== Staphylococcus aureus map Methionine aminopeptidase [Q2FX05] ==

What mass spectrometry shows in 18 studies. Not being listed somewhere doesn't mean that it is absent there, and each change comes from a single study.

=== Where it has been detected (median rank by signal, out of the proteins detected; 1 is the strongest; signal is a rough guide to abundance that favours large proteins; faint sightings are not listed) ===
- cultured cells	rank 480 of 1400 (17 studies, middle half 340 to 510)

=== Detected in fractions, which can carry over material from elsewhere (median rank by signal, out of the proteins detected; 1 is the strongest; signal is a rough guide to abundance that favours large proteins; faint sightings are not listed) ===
- cultured cells, culture medium	rank 220 of 800 (1 study)

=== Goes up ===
- 16 h vs 3 h of growth, in cells of Staphylococcus aureus USA300 LAC grown in TSB: 1.5× (n=4)
- SS1045B (0.5 uM, 18 h) vs DMSO vehicle, in culture supernatant (secretome) of methicillin-resistant Staphylococcus aureus MRSA-1369 grown in chemically defined medium: 1.7× (n=3)